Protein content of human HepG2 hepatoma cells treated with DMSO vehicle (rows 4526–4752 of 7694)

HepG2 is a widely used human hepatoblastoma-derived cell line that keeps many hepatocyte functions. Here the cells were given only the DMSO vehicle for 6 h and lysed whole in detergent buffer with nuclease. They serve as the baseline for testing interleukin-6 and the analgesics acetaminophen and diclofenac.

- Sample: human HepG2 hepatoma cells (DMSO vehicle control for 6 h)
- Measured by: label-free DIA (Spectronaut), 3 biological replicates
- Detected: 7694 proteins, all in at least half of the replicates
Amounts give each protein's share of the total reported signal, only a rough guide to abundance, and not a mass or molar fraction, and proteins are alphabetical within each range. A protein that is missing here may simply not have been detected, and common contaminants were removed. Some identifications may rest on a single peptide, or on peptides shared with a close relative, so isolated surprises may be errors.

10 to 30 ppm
Gene	Name
ABCB8	Mitochondrial potassium channel ATP-binding subunit
AFF4	AF4/FMR2 family member 4
AKT1	RAC-alpha serine/threonine-protein kinase
ANKMY2	Ankyrin repeat and MYND domain-containing protein 2
AP3M2	AP-3 complex subunit mu-2
ARFIP2	Arfaptin-2
ARHGEF16	Rho guanine nucleotide exchange factor 16
ASB9	Ankyrin repeat and SOCS box protein 9
ATF2	Cyclic AMP-dependent transcription factor ATF-2
ATG3	Ubiquitin-like-conjugating enzyme ATG3
ATG5	Autophagy protein 5
ATP6V0A2	V-type proton ATPase 116 kDa subunit a 2
ATRX	Transcriptional regulator ATRX
BAG5	BAG family molecular chaperone regulator 5
BBS7	BBSome complex member BBS7
C19orf12	Protein C19orf12
C1orf174	UPF0688 protein C1orf174
C4B	Complement C4-B
C8orf48	Uncharacterized protein C8orf48
CANT1	Soluble calcium-activated nucleotidase 1
CASP2	Caspase-2
CC2D1A	Coiled-coil and C2 domain-containing protein 1A
CCDC127	Coiled-coil domain-containing protein 127
CCNA2	Cyclin-A2
CCNH	Cyclin-H
CCNYL1	Cyclin-Y-like protein 1
CD63	CD63 antigen
CDC16	Cell division cycle protein 16 homolog
CDC42EP1	Cdc42 effector protein 1
CDC42SE2	CDC42 small effector protein 2
CDCA5	Sororin
CEP41	Centrosomal protein of 41 kDa
CGNL1	Cingulin-like protein 1
CHCHD7	Coiled-coil-helix-coiled-coil-helix domain-containing protein 7
CHD1	Chromodomain-helicase-DNA-binding protein 1
COQ6	Ubiquinone biosynthesis monooxygenase COQ6, mitochondrial
CORO7	Coronin-7
COX15	Heme A synthase COX15
COX16	Cytochrome c oxidase assembly protein COX16 homolog, mitochondrial
CPN2	Carboxypeptidase N subunit 2
CTDSP1	Carboxy-terminal domain RNA polymerase II polypeptide A small phosphatase 1
CUTA	Protein CutA
CYTH1	Cytohesin-1
DAAM1	Disheveled-associated activator of morphogenesis 1
DCAF8	DDB1- and CUL4-associated factor 8
DDX59	Probable ATP-dependent RNA helicase DDX59
DHPS	Deoxyhypusine synthase
DHRS3	Short-chain dehydrogenase/reductase 3
DNAJB14	DnaJ homolog subfamily B member 14
DNAJC16	DnaJ homolog subfamily C member 16
DPAGT1	UDP-N-acetylglucosamine--dolichyl-phosphate N-acetylglucosaminephosphotransferase
DPH5	Diphthine methyl ester synthase
DPYS	Dihydropyrimidinase
DR1	Protein Dr1
DUS2	tRNA-dihydrouridine(20) synthase [NAD(P)+]-like
EDEM3	ER degradation-enhancing alpha-mannosidase-like protein 3
EIF4ENIF1	Eukaryotic translation initiation factor 4E transporter
EML2	Echinoderm microtubule-associated protein-like 2
EP400	E1A-binding protein p400
EPN1	Epsin-1
ERCC4	DNA repair endonuclease XPF
EXOG	Nuclease EXOG, mitochondrial
FARS2	Phenylalanine--tRNA ligase, mitochondrial
FBXL12	F-box/LRR-repeat protein 12
FIBP	Acidic fibroblast growth factor intracellular-binding protein
GAB1	GRB2-associated-binding protein 1
GALK2	N-acetylgalactosamine kinase
GCC2	GRIP and coiled-coil domain-containing protein 2
GEMIN7	Gem-associated protein 7
GGA3	ADP-ribosylation factor-binding protein GGA3
GLRX5	Glutaredoxin-related protein 5, mitochondrial
GPR107	Protein GPR107
GPR89A/GPR89B	Golgi pH regulator A
GTF2H2C	General transcription factor IIH subunit 2-like protein
HEATR6	HEAT repeat-containing protein 6
HIRA	Protein HIRA
HLTF	Helicase-like transcription factor
HNF1A	Hepatocyte nuclear factor 1-alpha
HOMEZ	Homeobox and leucine zipper protein Homez
HSPG2	Basement membrane-specific heparan sulfate proteoglycan core protein
IFT25	Intraflagellar transport protein 25 homolog
IMPDH1	Inosine-5'-monophosphate dehydrogenase 1
INSR	Insulin receptor
INTS4	Integrator complex subunit 4
IPO8	Importin-8
IRF2BPL	Probable E3 ubiquitin-protein ligase IRF2BPL
ITGB5	Integrin beta-5
ITPK1	Inositol-tetrakisphosphate 1-kinase
IVNS1ABP	Influenza virus NS1A-binding protein
KATNA1	Katanin p60 ATPase-containing subunit A1
KIF23	Kinesin-like protein KIF23
L2HGDH	L-2-hydroxyglutarate dehydrogenase, mitochondrial
LAMTOR3	Ragulator complex protein LAMTOR3
LRIF1	Ligand-dependent nuclear receptor-interacting factor 1
MACO1	Macoilin
MAGI3	Membrane-associated guanylate kinase, WW and PDZ domain-containing protein 3
MAP3K7	Mitogen-activated protein kinase kinase kinase 7
MAP4K3	Mitogen-activated protein kinase kinase kinase kinase 3
MAPK10	Mitogen-activated protein kinase 10
MAPK9	Mitogen-activated protein kinase 9
MAPT	Microtubule-associated protein tau
MAZ	Myc-associated zinc finger protein
MCM3AP	Germinal-center associated nuclear protein
MED16	Mediator of RNA polymerase II transcription subunit 16
METTL8	tRNA N(3)-cytidine methyltransferase METTL8, mitochondrial
MGA	MAX gene-associated protein
MGRN1	E3 ubiquitin-protein ligase MGRN1
MICAL1	[F-actin]-monooxygenase MICAL1
MIS18A	Protein Mis18-alpha
MPP7	MAGUK p55 subfamily member 7
MPRIP	Myosin phosphatase Rho-interacting protein
MTF2	Metal-response element-binding transcription factor 2
MVP	Major vault protein
MZT2B	Mitotic-spindle organizing protein 2B
NCKIPSD	NCK-interacting protein with SH3 domain
NDC80	Kinetochore protein NDC80 homolog
NEK7	Serine/threonine-protein kinase Nek7
NGRN	Neugrin
NHSL3	NHS-like protein 3
NRDE2	Nuclear exosome regulator NRDE2
NSD2	Histone-lysine N-methyltransferase NSD2
NSMCE2	E3 SUMO-protein ligase NSE2
NUP42	Nucleoporin NUP42
OGFOD3	2-oxoglutarate and iron-dependent oxygenase domain-containing protein 3
OSBPL11	Oxysterol-binding protein-related protein 11
OSBPL2	Oxysterol-binding protein-related protein 2
OXCT1	Succinyl-CoA:3-ketoacid coenzyme A transferase 1, mitochondrial
PANK3	Pantothenate kinase 3
PAQR9	Membrane progestin receptor epsilon
PARD3	Partitioning defective 3 homolog
PATZ1	POZ-, AT hook-, and zinc finger-containing protein 1
PCK1	Phosphoenolpyruvate carboxykinase, cytosolic [GTP]
PEX11B	Peroxisomal membrane protein 11B
PGPEP1	Pyroglutamyl-peptidase 1
PIGN	GPI ethanolamine phosphate transferase 1
PLBD1	Phospholipase B-like 1
PLXNB1	Plexin-B1
PNISR	Arginine/serine-rich protein PNISR
PNPLA6	Patatin-like phospholipase domain-containing protein 6
POLB	DNA polymerase beta
POLG2	DNA polymerase subunit gamma-2
POLR1D	Protein POLR1D, isoform 2
POLR3C	DNA-directed RNA polymerase III subunit RPC3
POLR3E	DNA-directed RNA polymerase III subunit RPC5
POP7	Ribonuclease P protein subunit p20
PPFIBP2	Liprin-beta-2
PRMT3	Protein arginine N-methyltransferase 3
PSMG3	Proteasome assembly chaperone 3
PTP4A2	Protein tyrosine phosphatase type IVA 2
PUS7L	Pseudouridylate synthase PUS7L
PYCR3	Pyrroline-5-carboxylate reductase 3
RAB8B	Ras-related protein Rab-8B
RAD51AP1	RAD51-associated protein 1
RAF1	RAF proto-oncogene serine/threonine-protein kinase
RAPH1	Ras-associated and pleckstrin homology domains-containing protein 1
RASSF4	Ras association domain-containing protein 4
REEP4	Receptor expression-enhancing protein 4
RELCH	RAB11-binding protein RELCH
RIPK1	Receptor-interacting serine/threonine-protein kinase 1
RNF149	E3 ubiquitin-protein ligase RNF149
RUSF1	RUS family member 1
RXRB	Retinoic acid receptor RXR-beta
RYBP	RING1 and YY1-binding protein
SAAL1	Protein SAAL1
SBNO1	Protein strawberry notch homolog 1
SENP1	Sentrin-specific protease 1
SESTD1	SEC14 domain and spectrin repeat-containing protein 1
SFXN5	Sideroflexin-5
SH3BGRL	Adapter SH3BGRL
SLC25A19	Mitochondrial thiamine pyrophosphate carrier
SLC35E1	Solute carrier family 35 member E1
SLFN5	Schlafen family member 5
SMARCAD1	SWI/SNF-related matrix-associated actin-dependent regulator of chromatin subfamily A containing DEAD/H box 1
SMC5	Structural maintenance of chromosomes protein 5
SNAP29	Synaptosomal-associated protein 29
SNAPIN	SNARE-associated protein Snapin
SNIP1	Smad nuclear-interacting protein 1
SNRNP48	U11/U12 small nuclear ribonucleoprotein 48 kDa protein
SOX5	Transcription factor SOX-5
SPPL2A	Signal peptide peptidase-like 2A
SPRYD7	SPRY domain-containing protein 7
ST3GAL1	CMP-N-acetylneuraminate-beta-galactosamide-alpha-2,3-sialyltransferase 1
ST6GAL1	Beta-galactoside alpha-2,6-sialyltransferase 1
STAM2	Signal transducing adapter molecule 2
STARD7	StAR-related lipid transfer protein 7, mitochondrial
STIM2	Stromal interaction molecule 2
STX17	Syntaxin-17
SURF1	Surfeit locus protein 1
SUZ12	Polycomb protein SUZ12
SYNJ2	Synaptojanin-2
TACC3	Transforming acidic coiled-coil-containing protein 3
TAF2	Transcription initiation factor TFIID subunit 2
TAGLN2	Transgelin-2
TBC1D10B	TBC1 domain family member 10B
TBC1D9B	TBC1 domain family member 9B
TBCEL	Tubulin-specific chaperone cofactor E-like protein
TBL1X	F-box-like/WD repeat-containing protein TBL1X
TBP	TATA-box-binding protein
TENT4B	Terminal nucleotidyltransferase 4B
THNSL1	Threonine synthase-like 1
TIMM29	Mitochondrial import inner membrane translocase subunit Tim29
TMEM126B	Complex I assembly factor TMEM126B, mitochondrial
TMEM223	Transmembrane protein 223
TMEM50A	Transmembrane protein 50A
TMEM63B	Mechanosensitive cation channel TMEM63B
TMEM68	DGAT1/2-independent enzyme synthesizing storage lipids
TPRN	Taperin
TRABD	TraB domain-containing protein
TRMT10A	tRNA methyltransferase 10 homolog A
TRMT61B	tRNA (adenine(58)-N(1))-methyltransferase, mitochondrial
TRPC4AP	Short transient receptor potential channel 4-associated protein
TSSC4	U5 small nuclear ribonucleoprotein TSSC4
TTC5	Tetratricopeptide repeat protein 5
TUBGCP4	Gamma-tubulin complex component 4
UBE3C	Ubiquitin-protein ligase E3C
UBR7	Putative E3 ubiquitin-protein ligase UBR7
USE1	Vesicle transport protein USE1
VPS16	Vacuolar protein sorting-associated protein 16 homolog
WASHC4	WASH complex subunit 4
WDR13	WD repeat-containing protein 13
WDR75	WD repeat-containing protein 75
WRAP53	Telomerase Cajal body protein 1
WWP2	NEDD4-like E3 ubiquitin-protein ligase WWP2
ZFAND2B	AN1-type zinc finger protein 2B
ZFYVE16	Zinc finger FYVE domain-containing protein 16
ZMIZ2	Zinc finger MIZ domain-containing protein 2
ZRANB3	DNA annealing helicase and endonuclease ZRANB3